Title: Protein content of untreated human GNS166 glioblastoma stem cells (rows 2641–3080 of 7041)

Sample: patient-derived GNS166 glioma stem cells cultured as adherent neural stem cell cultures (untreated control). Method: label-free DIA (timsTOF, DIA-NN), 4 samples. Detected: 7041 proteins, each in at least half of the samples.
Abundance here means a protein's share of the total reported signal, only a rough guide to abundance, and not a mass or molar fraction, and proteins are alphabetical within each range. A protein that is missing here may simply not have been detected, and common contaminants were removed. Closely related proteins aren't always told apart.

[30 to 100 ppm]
Acetoacetyl-CoA synthetase (AACS) [Q86V21]; Angio-associated migratory cell protein (AAMP) [Q13685]; Protein AAR2 homolog (AAR2) [Q9Y312]; Alanyl-tRNA editing protein Aarsd1 (AARSD1) [Q9BTE6]; ATP-binding cassette sub-family B member 10, mitochondrial (ABCB10) [Q9NRK6]; sn-1-specific diacylglycerol lipase ABHD11 (ABHD11) [Q8NFV4]; Phosphatidylserine lipase ABHD16A (ABHD16A) [O95870]; Abl interactor 2 (ABI2) [Q9NYB9].
Disintegrin and metalloproteinase domain-containing protein 10 (ADAM10) [O14672]; Beta-adducin (ADD2) [P35612]; ADP-ribosylhydrolase ARH3 (ADPRS) [Q9NX46]; AH receptor-interacting protein (AIP) [O00170]; Adenylate kinase isoenzyme 6 (AK6) [Q9Y3D8]; A-kinase anchor protein 13 (AKAP13) [Q12802]; Proline-rich AKT1 substrate 1 (AKT1S1) [Q96B36]; RAC-gamma serine/threonine-protein kinase (AKT3) [Q9Y243].
RNA demethylase ALKBH5 (ALKBH5) [Q6P6C2]; Amphiphysin (AMPH) [P49418]; Ankyrin repeat domain-containing protein 13A (ANKRD13A) [Q8IZ07]; Serine/threonine-protein phosphatase 6 regulatory ankyrin repeat subunit A (ANKRD28) [O15084]; Ankyrin repeat domain-containing protein 50 (ANKRD50) [Q9ULJ7]; Annexin A3 (ANXA3) [P12429]; AP-3 complex subunit sigma-1 (AP3S1) [Q92572]; RNA helicase aquarius (AQR) [O60306].
ADP-ribosylation factor GTPase-activating protein 1 (ARFGAP1) [Q8N6T3]; Arfaptin-2 (ARFIP2) [P53365]; Rho GTPase-activating protein 35 (ARHGAP35) [Q9NRY4]; Rho guanine nucleotide exchange factor 1 (ARHGEF1) [Q92888]; Rho guanine nucleotide exchange factor 10 (ARHGEF10) [O15013]; E3 ubiquitin-protein ligase ARIH1 (ARIH1) [Q9Y4X5]; ADP-ribosylation factor-like protein 2-binding protein (ARL2BP) [Q9Y2Y0]; Autophagy-related protein 9A (ATG9A) [Q7Z3C6].
V-type proton ATPase subunit C 1 (ATP6V1C1) [P21283]; V-type proton ATPase subunit H (ATP6V1H) [Q9UI12]; BRISC and BRCA1-A complex member 1 (BABAM1) [Q9NWV8]; Bcl2-associated agonist of cell death (BAD) [Q92934]; BAR/IMD domain-containing adapter protein 2 (BAIAP2) [Q9UQB8]; Bcl-2 homologous antagonist/killer (BAK1) [Q16611]; Bromodomain adjacent to zinc finger domain protein 1A (BAZ1A) [Q9NRL2]; Bcl-2-like protein 13 (BCL2L13) [Q9BXK5].
Mitochondrial chaperone BCS1 (BCS1L) [Q9Y276]; Polycomb complex protein BMI-1 (BMI1) [P35226]; BMP-2-inducible protein kinase (BMP2K) [Q9NSY1]; Bisphosphoglycerate mutase (BPGM) [P07738]; Serine hydrolase BPHL (BPHL) [Q86WA6]; Golgi-resident adenosine 3',5'-bisphosphate 3'-phosphatase (BPNT2) [Q9NX62]; Calcium/calmodulin-dependent protein kinase type 1 (CAMK1) [Q14012]; Adenylyl cyclase-associated protein 2 (CAP2) [P40123].
Macrophage-capping protein (CAPG) [P40121]; Probable cysteine--tRNA ligase, mitochondrial (CARS2) [Q9HA77]; E3 ubiquitin-protein ligase CBL (CBL) [P22681]; Chromobox protein homolog 1 (CBX1) [P83916]; Coiled-coil domain-containing protein 93 (CCDC93) [Q567U6]; Vacuolar fusion protein CCZ1 homolog B (CCZ1B/CCZ1) [P86790]; CD99 antigen (CD99) [P14209]; Ubiquitin-conjugating enzyme E2 R1 (CDC34) [P49427].
Serine/threonine-protein kinase MRCK alpha (CDC42BPA) [Q5VT25]; Cdc42 effector protein 1 (CDC42EP1) [Q00587]; Centrosomal protein of 85 kDa (CEP85) [Q6P2H3]; CGG triplet repeat-binding protein 1 (CGGBP1) [Q9UFW8]; Chromosome alignment-maintaining phosphoprotein 1 (CHAMP1) [Q96JM3]; Coiled-coil-helix-coiled-coil-helix domain-containing protein 2 (CHCHD2) [Q9Y6H1]; Charged multivesicular body protein 2a (CHMP2A) [O43633]; Cysteine and histidine-rich domain-containing protein 1 (CHORDC1) [Q9UHD1].
Anamorsin (CIAPIN1) [Q6FI81]; Creatine kinase U-type, mitochondrial (CKMT1A) [P12532]; N-acylneuraminate cytidylyltransferase (CMAS) [Q8NFW8]; Carboxymethylenebutenolidase homolog (CMBL) [Q96DG6]; Conserved oligomeric Golgi complex subunit 1 (COG1) [Q8WTW3]; Collagen alpha-2(VI) chain (COL6A2) [P12110]; COP9 signalosome complex subunit 6 (COPS6) [Q7L5N1]; Coatomer subunit zeta-1 (COPZ1) [P61923].
Cytochrome c oxidase subunit 6B1 (COX6B1) [P14854]; Carnitine O-palmitoyltransferase 2, mitochondrial (CPT2) [P23786]; Cyclic AMP-responsive element-binding protein 1 (CREB1) [P16220]; Transcriptional repressor CTCF (CTCF) [P49711]; Cullin-1 (CUL1) [Q13616]; Cullin-2 (CUL2) [Q13617]; CWF19-like protein 1 (CWF19L1) [Q69YN2]; Cytohesin-3 (CYTH3) [O43739].
Acyl-CoA-binding protein (DBI) [P07108]; Lariat debranching enzyme (DBR1) [Q9UK59]; DDB1- and CUL4-associated factor 1 (DCAF1) [Q9Y4B6]; DDB1- and CUL4-associated factor 8 (DCAF8) [Q5TAQ9]; Deoxycytidine kinase (DCK) [P27707]; Deoxycytidylate deaminase (DCTD) [P32321]; Dynactin subunit 3 (DCTN3) [O75935]; dCTP pyrophosphatase 1 (DCTPP1) [Q9H773].
ATP-dependent DNA helicase DDX31 (DDX31) [Q9H8H2]; DENN domain-containing protein 4C (DENND4C) [Q5VZ89]; Density-regulated protein (DENR) [O43583]; DNA fragmentation factor subunit alpha (DFFA) [O00273]; Polyprenol dehydrogenase (DHRSX) [Q8N5I4]; Disks large-associated protein 4 (DLGAP4) [Q9Y2H0]; DnaJ homolog subfamily B member 11 (DNAJB11) [Q9UBS4]; DnaJ homolog subfamily C member 10 (DNAJC10) [Q8IXB1].
Developmentally-regulated GTP-binding protein 2 (DRG2) [P55039]; Desmoglein-2 (DSG2) [Q14126]; tRNA-dihydrouridine(47) synthase [NAD(P)(+)]-like (DUS3L) [Q96G46]; Dual specificity protein phosphatase 3 (DUSP3) [P51452]; Dysferlin (DYSF) [O75923]; Evolutionarily conserved signaling intermediate in Toll pathway, mitochondrial (ECSIT) [Q9BQ95]; Endothelial differentiation-related factor 1 (EDF1) [O60869]; Egl nine homolog 1 (EGLN1) [Q9GZT9].
Translation initiation factor eIF2B subunit beta (EIF2B2) [P49770]; Translation initiation factor eIF2B subunit gamma (EIF2B3) [Q9NR50]; Eukaryotic translation initiation factor 4 gamma 3 (EIF4G3) [O43432]; ER membrane protein complex subunit 4 (EMC4) [Q5J8M3]; Alpha-endosulfine (ENSA) [O43768]; Epidermal growth factor receptor substrate 15 (EPS15) [P42566]; GTPase Era, mitochondrial (ERAL1) [O75616]; Erbin (ERBIN) [Q96RT1].
DNA excision repair protein ERCC-6-like (ERCC6L) [Q2NKX8]; 3'-5' exoribonuclease 1 (ERI1) [Q8IV48]; ERI1 exoribonuclease 3 (ERI3) [O43414]; Erlin-1 (ERLIN1) [O75477]; ESF1 homolog (ESF1) [Q9H501]; Exocyst complex component 5 (EXOC5) [O00471]; Nuclease EXOG, mitochondrial (EXOG) [Q9Y2C4]; Exosome complex component RRP46 (EXOSC5) [Q9NQT4].
Exosome complex component RRP43 (EXOSC8) [Q96B26]; Exostosin-2 (EXT2) [Q93063]; Fumarylacetoacetase (FAH) [P16930]; Protein NOXP20 (FAM114A1) [Q8IWE2]; Protein FAM136A (FAM136A) [Q96C01]; Fibroblast growth factor 2 (FGF2) [P09038]; FH1/FH2 domain-containing protein 1 (FHOD1) [Q9Y613]; FK506-binding protein 15 (FKBP15) [Q5T1M5].
Peptidyl-prolyl cis-trans isomerase FKBP5 (FKBP5) [Q13451]; Peptidyl-prolyl cis-trans isomerase FKBP8 (FKBP8) [Q14318]; FAD synthase (FLAD1) [Q8NFF5]; Fructosamine-3-kinase (FN3K) [Q9H479]; Protein farnesyltransferase/geranylgeranyltransferase type-1 subunit alpha (FNTA) [P49354]; Cyclin-G-associated kinase (GAK) [O14976]; Galactokinase (GALK1) [P51570]; Polypeptide N-acetylgalactosaminyltransferase 2 (GALNT2) [Q10471].
Glutamine amidotransferase-like class 1 domain-containing protein 3, mitochondrial (GATD3) [P0DPI2]; Glutamate--cysteine ligase catalytic subunit (GCLC) [P48506]; Gamma-glutamylcyclotransferase (GGCT) [O75223]; ARF GTPase-activating protein GIT1 (GIT1) [Q9Y2X7]; Alpha-galactosidase A (GLA) [P06280]; mRNA export factor GLE1 (GLE1) [Q53GS7]; Golgi-associated plant pathogenesis-related protein 1 (GLIPR2) [Q9H4G4]; Glutamine synthetase (GLUL) [P15104].
Guanine nucleotide-binding protein G(I)/G(S)/G(O) subunit gamma-5 (GNG5) [P63218]; Glucosamine-6-phosphate deaminase 2 (GNPDA2) [Q8TDQ7]; Golgi integral membrane protein 4 (GOLIM4) [O00461]; Beta-adrenergic receptor kinase 1 (GRK2) [P25098]; General transcription factor 3C polypeptide 2 (GTF3C2) [Q8WUA4]; GTP-binding protein 10 (GTPBP10) [A4D1E9]; G2 and S phase-expressed protein 1 (GTSE1) [Q9NYZ3]; Haloacid dehalogenase-like hydrolase domain-containing 5 (HDHD5) [Q9BXW7].
Heme-binding protein 1 (HEBP1) [Q9NRV9]; Probable E3 ubiquitin-protein ligase HERC4 (HERC4) [Q5GLZ8]; Protein Hikeshi (HIKESHI) [Q53FT3]; Biotin--protein ligase (HLCS) [P50747]; Interferon-induced 35 kDa protein (IFI35) [P80217]; Interferon-related developmental regulator 1 (IFRD1) [O00458]; Interferon-related developmental regulator 2 (IFRD2) [Q12894]; Insulin-like growth factor 2 mRNA-binding protein 3 (IGF2BP3) [O00425].
U3 small nucleolar ribonucleoprotein protein IMP3 (IMP3) [Q9NV31]; Integrator complex subunit 11 (INTS11) [Q5TA45]; Ras GTPase-activating-like protein IQGAP3 (IQGAP3) [Q86VI3]; Inositol-3-phosphate synthase 1 (ISYNA1) [Q9NPH2]; Integrin alpha-2 (ITGA2) [P17301]; Isovaleryl-CoA dehydrogenase, mitochondrial (IVD) [P26440]; Junctophilin-2 (JPH2) [Q9BR39]; Jupiter microtubule associated homolog 1 (JPT1) [Q9UK76].
Kinesin-like protein KIF16B (KIF16B) [Q96L93]; Kinesin-like protein KIF1A (KIF1A) [Q12756]; Kinesin light chain 4 (KLC4) [Q9NSK0]; Kelch-like protein 9 (KLHL9) [Q9P2J3]; Histone-lysine N-methyltransferase 2A (KMT2A) [Q03164]; Keratin, type I cytoskeletal 18 (KRT18) [P05783]; Kinase suppressor of Ras 1 (KSR1) [Q8IVT5]; Serine beta-lactamase-like protein LACTB, mitochondrial (LACTB) [P83111].
Laminin subunit beta-2 (LAMB2) [P55268]; Ragulator complex protein LAMTOR3 (LAMTOR3) [Q9UHA4]; Inner nuclear membrane protein Man1 (LEMD3) [Q9Y2U8]; Galectin-8 (LGALS8) [O00214]; LIM domain only protein 7 (LMO7) [Q8WWI1]; Protein LRATD2 (LRATD2) [Q96KN1]; Alpha-2-macroglobulin receptor-associated protein (LRPAP1) [P30533]; Limbic system-associated membrane protein (LSAMP) [Q13449].
U6 snRNA-associated Sm-like protein LSm3 (LSM3) [P62310]; Lysophospholipase-like protein 1 (LYPLAL1) [Q5VWZ2]; E3 ubiquitin-protein transferase MAEA (MAEA) [Q7L5Y9]; m-AAA protease-interacting protein 1, mitochondrial (MAIP1) [Q8WWC4]; Mannosyl-oligosaccharide 1,2-alpha-mannosidase IB (MAN1A2) [O60476]; MAP7 domain-containing protein 3 (MAP7D3) [Q8IWC1]; Serine/threonine-protein kinase MARK2 (MARK2) [Q7KZI7]; Malonyl-CoA-acyl carrier protein transacylase, mitochondrial (MCAT) [Q8IVS2].
Mediator of RNA polymerase II transcription subunit 1 (MED1) [Q15648]; Mediator of RNA polymerase II transcription subunit 14 (MED14) [O60244]; Mediator of RNA polymerase II transcription subunit 15 (MED15) [Q96RN5]; Mediator of RNA polymerase II transcription subunit 16 (MED16) [Q9Y2X0]; Mediator of RNA polymerase II transcription subunit 23 (MED23) [Q9ULK4]; N(6)-adenosine-methyltransferase catalytic subunit METTL3 (METTL3) [Q86U44]; Microfibrillar-associated protein 1 (MFAP1) [P55081]; Mitochondrial genome maintenance exonuclease 1 (MGME1) [Q9BQP7].
E3 ubiquitin-protein ligase Midline-1 (MID1) [O15344]; GATOR2 complex protein MIOS (MIOS) [Q9NXC5]; MMS19 nucleotide excision repair protein homolog (MMS19) [Q96T76]; Mortality factor 4-like protein 1 (MORF4L1) [Q9UBU8]; 55 kDa erythrocyte membrane protein (MPP1) [Q00013]; Large ribosomal subunit protein uL13m (MRPL13) [Q9BYD1]; Large ribosomal subunit protein bL21m (MRPL21) [Q7Z2W9]; Large ribosomal subunit protein mL46 (MRPL46) [Q9H2W6].
Large ribosomal subunit protein mL62 (MRPL58) [Q14197]; Small ribosomal subunit protein mS26 (MRPS26) [Q9BYN8]; RNA-binding protein Musashi homolog 1 (MSI1) [O43347]; Microtubule cross-linking factor 2 (MTCL2) [O94964]; Transcription termination factor 3, mitochondrial (MTERF3) [Q96E29]; Phosphatidylinositol-3-phosphate phosphatase MTMR1 (MTMR1) [Q13613]; Major vault protein (MVP) [Q14764]; Matrix-remodeling-associated protein 7 (MXRA7) [P84157].
E3 ubiquitin-protein ligase MYCBP2 (MYCBP2) [O75592]; Myeloid differentiation primary response protein MyD88 (MYD88) [Q99836]; Unconventional myosin-XVIIIa (MYO18A) [Q92614]; Unconventional myosin-Ie (MYO1E) [Q12965]; Nucleus accumbens-associated protein 1 (NACC1) [Q96RE7]; Nibrin (NBN) [O60934]; Neurochondrin (NCDN) [Q9UBB6]; Nicastrin (NCSTN) [Q92542].
NADH dehydrogenase [ubiquinone] 1 alpha subcomplex subunit 6 (NDUFA6) [P56556]; NADH dehydrogenase [ubiquinone] 1 alpha subcomplex assembly factor 4 (NDUFAF4) [Q9P032]; NADH dehydrogenase [ubiquinone] 1 beta subcomplex subunit 8, mitochondrial (NDUFB8) [O95169]; NADH dehydrogenase [ubiquinone] flavoprotein 1, mitochondrial (NDUFV1) [P49821]; Negative elongation factor B (NELFB) [Q8WX92]; Negative elongation factor E (NELFE) [P18615]; Cysteine desulfurase (NFS1) [Q9Y697]; Nischarin (NISCH) [Q9Y2I1].
Nucleolar complex protein 3 homolog (NOC3L) [Q8WTT2]; Polynucleotide 5'-hydroxyl-kinase NOL9 (NOL9) [Q5SY16]; Nucleolar protein 14 (NOP14) [P78316]; Nitric oxide synthase-interacting protein (NOSIP) [Q9Y314]; NPC intracellular cholesterol transporter 1 (NPC1) [O15118]; Histone-lysine N-methyltransferase NSD2 (NSD2) [O96028]; Cytosolic 5'-nucleotidase 3A (NT5C3A) [Q9H0P0]; Cytosolic Fe-S cluster assembly factor NUBP1 (NUBP1) [P53384].
NudC domain-containing protein 2 (NUDCD2) [Q8WVJ2]; Tudor-interacting repair regulator protein (NUDT16L1) [Q9BRJ7]; Nucleoporin p54 (NUP54) [Q7Z3B4]; Nuclear pore glycoprotein p62 (NUP62) [P37198]; Origin recognition complex subunit 3 (ORC3) [Q9UBD5]; Origin recognition complex subunit 4 (ORC4) [O43929]; Origin recognition complex subunit 5 (ORC5) [O43913]; Prolyl 4-hydroxylase subunit alpha-1 (P4HA1) [P13674].
Prolyl 4-hydroxylase subunit alpha-2 (P4HA2) [O15460]; Proteasomal ATPase-associated factor 1 (PAAF1) [Q9BRP4]; Phosphofurin acidic cluster sorting protein 1 (PACS1) [Q6VY07]; Serine/threonine-protein kinase PAK 4 (PAK4) [O96013]; Pantothenate kinase 3 (PANK3) [Q9H999]; Alpha-parvin (PARVA) [Q9NVD7]; Protein PAT1 homolog 1 (PATL1) [Q86TB9]; PCI domain-containing protein 2 (PCID2) [Q5JVF3].
Phosphoenolpyruvate carboxykinase [GTP], mitochondrial (PCK2) [Q16822]; PEST proteolytic signal-containing nuclear protein (PCNP) [Q8WW12]; Programmed cell death protein 10 (PDCD10) [Q9BUL8]; [Pyruvate dehydrogenase (acetyl-transferring)] kinase isozyme 3, mitochondrial (PDK3) [Q15120]; Peroxisomal membrane protein 11B (PEX11B) [O96011]; Peroxisomal biogenesis factor 19 (PEX19) [P40855]; Prefoldin subunit 6 (PFDN6) [O15212]; PHD finger protein 23 (PHF23) [Q9BUL5].
PHD finger protein 3 (PHF3) [Q92576]; Histone lysine demethylase PHF8 (PHF8) [Q9UPP1]; PH-interacting protein (PHIP) [Q8WWQ0]; GPI-anchor transamidase component PIGU (PIGU) [Q9H490]; Phosphatidylinositol 4-phosphate 3-kinase C2 domain-containing subunit alpha (PIK3C2A) [O00443]; Peroxisomal sarcosine oxidase (PIPOX) [Q9P0Z9]; Pyridoxal phosphate homeostasis protein (PLPBP) [O94903]; Plexin-B2 (PLXNB2) [O15031].
DNA polymerase beta (POLB) [P06746]; DNA polymerase delta subunit 3 (POLD3) [Q15054]; Protein O-linked-mannose beta-1,4-N-acetylglucosaminyltransferase 2 (POMGNT2) [Q8NAT1]; Inositol hexakisphosphate and diphosphoinositol-pentakisphosphate kinase 2 (PPIP5K2) [O43314]; Serine/threonine-protein phosphatase 2A 56 kDa regulatory subunit gamma isoform (PPP2R5C) [Q13362]; Palmitoyl-protein thioesterase 1 (PPT1) [P50897]; DNA primase small subunit (PRIM1) [P49642]; DNA primase large subunit (PRIM2) [P49643].
Protein arginine N-methyltransferase 3 (PRMT3) [O60678]; Pre-mRNA-splicing factor 38A (PRPF38A) [Q8NAV1]; Proteasome subunit beta type-7 (PSMB7) [Q99436]; Proteasome assembly chaperone 2 (PSMG2) [Q969U7]; Phosphatidylserine synthase 1 (PTDSS1) [P48651]; Protein tyrosine phosphatase type IVA 1 (PTP4A1) [Q93096]; Tyrosine-protein phosphatase non-receptor type 23 (PTPN23) [Q9H3S7]; Poliovirus receptor (PVR) [P15151].
Periodic tryptophan protein 1 homolog (PWP1) [Q13610]; Partner of Y14 and mago (PYM1) [Q9BRP8]; Dihydropteridine reductase (QDPR) [P09417]; Queuine tRNA-ribosyltransferase catalytic subunit 1 (QTRT1) [Q9BXR0]; Ras-related protein Rab-8A (RAB8A) [P61006]; Ras-related protein Rab-8B (RAB8B) [Q92930]; Ras-related protein Rab-9A (RAB9A) [P51151]; E3 ubiquitin-protein ligase RAD18 (RAD18) [Q9NS91].
Ras-related protein Rap-1A (RAP1A) [P62834]; Ras-associated and pleckstrin homology domains-containing protein 1 (RAPH1) [Q70E73]; RB1-inducible coiled-coil protein 1 (RB1CC1) [Q8TDY2]; RNA-binding protein 26 (RBM26) [Q5T8P6]; RNA-binding protein 28 (RBM28) [Q9NW13]; RNA-binding protein 33 (RBM33) [Q96EV2]; RNA-binding protein 42 (RBM42) [Q9BTD8]; RNA 3'-terminal phosphate cyclase-like protein (RCL1) [Q9Y2P8].
Receptor expression-enhancing protein 3 (REEP3) [Q6NUK4]; Reticulophagy regulator 3 (RETREG3) [Q86VR2]; Mitochondrial Rho GTPase 1 (RHOT1) [Q8IXI2]; Telomere-associated protein RIF1 (RIF1) [Q5UIP0]; E3 ubiquitin-protein ligase RING1 (RING1) [Q06587]; Receptor-interacting serine/threonine-protein kinase 1 (RIPK1) [Q13546]; Regulator of microtubule dynamics protein 1 (RMDN1) [Q96DB5]; RNA polymerase II-associated protein 1 (RPAP1) [Q9BWH6].
Small ribosomal subunit protein eS21 (RPS21) [P63220]; Small ribosomal subunit protein eS28 (RPS28) [P62857]; Ribosomal RNA processing protein 1 homolog B (RRP1B) [Q14684]; Protein SAAL1 (SAAL1) [Q96ER3]; Sacsin (SACS) [Q9NZJ4]; Secretory carrier-associated membrane protein 4 (SCAMP4) [Q969E2]; Scavenger receptor class B member 1 (SCARB1) [Q8WTV0]; 45 kDa calcium-binding protein (SDF4) [Q9BRK5].
SEC23-interacting protein (SEC23IP) [Q9Y6Y8]; Protein transport protein Sec24A (SEC24A) [O95486]; Serpin B8 (SERPINB8) [P50452]; SH3 domain-containing kinase-binding protein 1 (SH3KBP1) [Q96B97]; SH2 domain-containing adapter protein B (SHB) [Q15464]; Leucine-rich repeat protein SHOC-2 (SHOC2) [Q9UQ13]; Paired amphipathic helix protein Sin3a (SIN3A) [Q96ST3]; Superkiller complex protein 8 (SKIC8) [Q9GZS3].
Solute carrier family 12 member 9 (SLC12A9) [Q9BXP2]; Neutral amino acid transporter A (SLC1A4) [P43007]; Electrogenic aspartate/glutamate antiporter SLC25A12, mitochondrial (SLC25A12) [O75746]; Zinc transporter 7 (SLC30A7) [Q8NEW0]; Metal cation symporter ZIP14 (SLC39A14) [Q15043]; Solute carrier family 67 member A1 (SLC67A1) [Q96BI1]; Sodium- and chloride-dependent creatine transporter 1 (SLC6A8) [P48029]; SWI/SNF-related matrix-associated actin-dependent regulator of chromatin subfamily A member 1 (SMARCA1) [P28370].
SWI/SNF-related matrix-associated actin-dependent regulator of chromatin subfamily D member 2 (SMARCD2) [Q92925]; Essential MCU regulator, mitochondrial (SMDT1) [Q9H4I9]; Nonsense-mediated mRNA decay factor SMG9 (SMG9) [Q9H0W8]; Vacuolar-sorting protein SNF8 (SNF8) [Q96H20]; Sorting nexin-12 (SNX12) [Q9UMY4]; Sorting nexin-3 (SNX3) [O60493]; Protein spinster homolog 1 (SPNS1) [Q9H2V7]; Signal peptide peptidase-like 2A (SPPL2A) [Q8TCT8].
Protein SPT2 homolog (SPTY2D1) [Q68D10]; Steroid receptor RNA activator 1 (SRA1) [Q9HD15]; Cohesin subunit SA-1 (STAG1) [Q8WVM7]; Cohesin subunit SA-2 (STAG2) [Q8N3U4]; Signal transducer and activator of transcription 5B (STAT5B) [P51692]; Serine/threonine-protein kinase 10 (STK10) [O94804]; Stonin-2 (STON2) [Q8WXE9]; Striatin (STRN) [O43815].
Striatin-4 (STRN4) [Q9NRL3]; Syntaxin-16 (STX16) [O14662]; Syntaxin-4 (STX4) [Q12846]; Protein SGT1 homolog (SUGT1) [Q9Y2Z0]; Synaptogyrin-2 (SYNGR2) [O43760]; TGF-beta-activated kinase 1 and MAP3K7-binding protein 1 (TAB1) [Q15750]; Transforming acidic coiled-coil-containing protein 1 (TACC1) [O75410]; Serine/threonine-protein kinase TAO1 (TAOK1) [Q7L7X3].
Protein TASOR (TASOR) [Q9UK61]; TBC1 domain family member 5 (TBC1D5) [Q92609]; Tubulin-specific chaperone E (TBCE) [Q15813]; Serine/threonine-protein kinase TBK1 (TBK1) [Q9UHD2]; F-box-like/WD repeat-containing protein TBL1XR1 (TBL1XR1) [Q9BZK7]; Transducin beta-like protein 2 (TBL2) [Q9Y4P3]; Tyrosyl-DNA phosphodiesterase 1 (TDP1) [Q9NUW8]; Dimethyladenosine transferase 1, mitochondrial (TFB1M) [Q8WVM0].
TGF-beta receptor type-1 (TGFBR1) [P36897]; THUMP domain-containing protein 1 (THUMPD1) [Q9NXG2]; Thymocyte nuclear protein 1 (THYN1) [Q9P016]; Mitochondrial import inner membrane translocase subunit Tim23 (TIMM23/TIMM23B) [O14925]; Thymidine kinase, cytosolic (TK1) [P04183]; Transducin-like enhancer protein 3 (TLE3) [Q04726]; Transmembrane 9 superfamily member 4 (TM9SF4) [Q92544]; Transmembrane emp24 domain-containing protein 5 (TMED5) [Q9Y3A6].
Transmembrane protein 192 (TMEM192) [Q8IY95]; Trimeric intracellular cation channel type B (TMEM38B) [Q9NVV0]; Sigma intracellular receptor 2 (TMEM97) [Q5BJF2]; Thioredoxin-related transmembrane protein 4 (TMX4) [Q9H1E5]; Mitochondrial import receptor subunit TOM5 homolog (TOMM5) [Q8N4H5]; Torsin-1A-interacting protein 2 (TOR1AIP2) [Q8NFQ8]; EKC/KEOPS complex subunit TP53RK (TP53RK) [Q96S44]; Trafficking protein particle complex subunit 2 (TRAPPC2/TRAPPC2B) [P0DI81].
Three-prime repair exonuclease 1 (TREX1) [Q9NSU2]; Tripartite motif-containing protein 2 (TRIM2) [Q9C040]; E3 ubiquitin-protein ligase TRIM56 (TRIM56) [Q9BRZ2]; Triple functional domain protein (TRIO) [O75962]; TRIO and F-actin-binding protein (TRIOBP) [Q9H2D6]; Telomerase RNA component interacting RNase (TRIR) [Q9BQ61]; Multifunctional methyltransferase subunit TRM112-like protein (TRMT112) [Q9UI30]; CCA tRNA nucleotidyltransferase 1, mitochondrial (TRNT1) [Q96Q11].
Zinc finger transcription factor Trps1 (TRPS1) [Q9UHF7]; Thiosulfate sulfurtransferase (TST) [Q16762]; Tetratricopeptide repeat protein 39B (TTC39B) [Q5VTQ0]; Titin (TTN) [Q8WZ42]; Terminal uridylyltransferase 4 (TUT4) [Q5TAX3]; Thioredoxin domain-containing protein 9 (TXNDC9) [O14530]; Ubiquitin-like modifier-activating enzyme 5 (UBA5) [Q9GZZ9]; Ubiquitin-associated domain-containing protein 1 (UBAC1) [Q9BSL1].
Ubiquitin-protein ligase E3A (UBE3A) [Q05086]; Ubiquilin-2 (UBQLN2) [Q9UHD9]; E3 ubiquitin-protein ligase UBR5 (UBR5) [O95071]; Uridine-cytidine kinase 1 (UCK1) [Q9HA47]; Ufm1-specific protease 2 (UFSP2) [Q9NUQ7]; Ceramide glucosyltransferase (UGCG) [Q16739]; Uracil-DNA glycosylase (UNG) [P13051]; Regulator of nonsense transcripts 3B (UPF3B) [Q9BZI7].
Nucleolar pre-ribosomal-associated protein 1 (URB1) [O60287]; Ubiquitin carboxyl-terminal hydrolase 4 (USP4) [Q13107]; Ubiquitin carboxyl-terminal hydrolase 46 (USP46) [P62068]; Protein virilizer homolog (VIRMA) [Q69YN4]; Vacuolar protein sorting-associated protein 16 homolog (VPS16) [Q9H269]; Vacuolar protein-sorting-associated protein 25 (VPS25) [Q9BRG1]; WAS protein family homolog 6 (WASH6P) [Q9NQA3]; WW domain-binding protein 11 (WBP11) [Q9Y2W2].
WD repeat-containing protein 11 (WDR11) [Q9BZH6]; WD repeat-containing protein 13 (WDR13) [Q9H1Z4]; WD repeat-containing protein 3 (WDR3) [Q9UNX4]; pre-mRNA 3' end processing protein WDR33 (WDR33) [Q9C0J8]; WD repeat-containing protein 41 (WDR41) [Q9HAD4]; WD repeat-containing protein 47 (WDR47) [O94967]; Protein wntless homolog (WLS) [Q5T9L3]; Pre-mRNA-splicing factor SYF1 (XAB2) [Q9HCS7].
Exportin-4 (XPO4) [Q9C0E2]; Exportin-6 (XPO6) [Q96QU8]; Xyloside xylosyltransferase 1 (XXYLT1) [Q8NBI6]; Protein YIPF6 (YIPF6) [Q96EC8]; ATP-dependent zinc metalloprotease YME1L1 (YME1L1) [Q96TA2]; YTH domain-containing protein 1 (YTHDC1) [Q96MU7]; Protein archease (ZBTB8OS) [Q8IWT0]; Zinc finger CCCH domain-containing protein 11A (ZC3H11A) [O75152].
Zinc finger C3HC-type protein 1 (ZC3HC1) [Q86WB0]; Zinc finger CCHC domain-containing protein 8 (ZCCHC8) [Q6NZY4]; Zinc finger MYM-type protein 3 (ZMYM3) [Q14202]; Zinc finger protein 346 (ZNF346) [Q9UL40]; Zinc finger protein 512B (ZNF512B) [Q96KM6]; Zinc finger protein ZPR1 (ZPR1) [O75312]; Zinc finger SWIM domain-containing protein 8 (ZSWIM8) [A7E2V4]; Centromere/kinetochore protein zw10 homolog (ZW10) [O43264].